Title: CAMK2A (Calcium/calmodulin-dependent protein kinase II alpha), Bos taurus

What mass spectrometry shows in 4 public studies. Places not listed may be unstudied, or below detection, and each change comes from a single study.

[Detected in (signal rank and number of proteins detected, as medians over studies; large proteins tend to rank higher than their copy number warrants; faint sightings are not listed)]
- cerebral cortex | no. 31 of 1200 (1 study)
- longissimus thoracis muscle | no. 310 of 600 (1 study)
- skeletal muscle | no. 460 of 940 (1 study)
- arcuate nucleus | no. 1900 of 4300 (1 study)